Gallus gallus ARNT, Aryl hydrocarbon receptor nuclear translocator(predicted)

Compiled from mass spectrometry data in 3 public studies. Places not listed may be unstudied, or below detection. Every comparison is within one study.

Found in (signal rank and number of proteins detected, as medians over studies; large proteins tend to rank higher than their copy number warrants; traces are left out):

- DT40 cells [no. 2400 of 6100 (1 study)]
- bursa of Fabricius (Gallus gallus with Reticuloendotheliosis virus) [no. 2500 of 5600 (1 study)]
- midbrain [no. 3600 of 5800 (1 study)]